## A0A0K8RPK0 Putative 40s ribosomal protein, Ixodes ricinus

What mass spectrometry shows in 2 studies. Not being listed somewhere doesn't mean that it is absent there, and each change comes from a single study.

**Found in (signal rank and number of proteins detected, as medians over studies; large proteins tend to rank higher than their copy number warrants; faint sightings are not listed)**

  midgut: no. 530 of 800 (1 study)

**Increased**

  1 day of feeding vs unfed, in midgut of adult female Ixodes ricinus ticks: 2.2x (n=3)
  3 days of feeding vs unfed, in midgut of adult female Ixodes ricinus ticks: 3.2x (n=3)
  5 days of feeding vs unfed, in midgut of adult female Ixodes ricinus ticks: 6.2x (n=3)
  4 days after detachment vs unfed, in midgut of adult female Ixodes ricinus ticks: 2.9x (n=3)
  11 days after detachment vs unfed, in midgut of adult female Ixodes ricinus ticks: 3.3x (n=3)